**vmhcl, Myosin heavy chain 7-like, Danio rerio**

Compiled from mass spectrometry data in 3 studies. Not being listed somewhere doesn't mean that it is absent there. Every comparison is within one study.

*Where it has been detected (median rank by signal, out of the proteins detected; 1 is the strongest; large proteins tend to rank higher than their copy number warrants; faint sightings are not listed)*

- ventricle	no. 1 of 5000 (1 study)
- heart	no. 1 of 1200 (1 study)
- heart ventricle	no. 1 of 440 (1 study)
- atrium	no. 56 of 5300 (1 study)

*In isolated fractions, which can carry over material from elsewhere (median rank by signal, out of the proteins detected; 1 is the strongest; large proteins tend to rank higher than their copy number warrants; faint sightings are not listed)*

- heart ventricle, half-decellularized extracellular matrix	no. 1 of 370 (1 study)
- heart ventricle, decellularized extracellular matrix	no. 1 of 360 (1 study)

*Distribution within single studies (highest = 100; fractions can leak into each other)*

- fractions of heart ventricle: half-decellularized extracellular matrix 100, decellularized extracellular matrix 98, whole 41

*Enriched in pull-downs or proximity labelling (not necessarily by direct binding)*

- fully decellularized vs native whole ventricles — ventricles of adult zebrafish hearts — 2.3x (n=3)
- half-decellularized vs native whole ventricles — ventricles of adult zebrafish hearts — 2.5x (n=3)